SAOUHSC_02682 (uroporphyrinogen-III C-methyltransferase) in Staphylococcus aureus [Q2FVM0]

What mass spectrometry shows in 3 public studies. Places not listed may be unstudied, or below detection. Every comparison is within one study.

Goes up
A549 cell infection environment vs TSB medium, in ciprofloxacin-sensitive Staphylococcus aureus (strain NCTC 8325 background): 8.4-fold (n=3)
monensin-resistant mutant 1 vs susceptible parent strain, in Staphylococcus aureus USA300 JE2 strains grown in Mueller-Hinton broth: 1.3-fold (n=2)
monensin-resistant mutant 2 vs susceptible parent strain, in Staphylococcus aureus USA300 JE2 strains grown in Mueller-Hinton broth: 3.7-fold (n=2)
monensin-resistant mutant 3 vs susceptible parent strain, in Staphylococcus aureus USA300 JE2 strains grown in Mueller-Hinton broth: 1.6-fold (n=2)
monensin-resistant mutant 4 vs susceptible parent strain, in Staphylococcus aureus USA300 JE2 strains grown in Mueller-Hinton broth: 1.4-fold (n=2)
3.13 µM I16 vs DMSO, exponential phase, in Staphylococcus aureus NCTC 8325 cultures in exponential growth phase: 1.8-fold (n=3)
3.13 µM I16 vs DMSO, stationary phase, in Staphylococcus aureus NCTC 8325 cultures in stationary growth phase: 1.9-fold (n=3)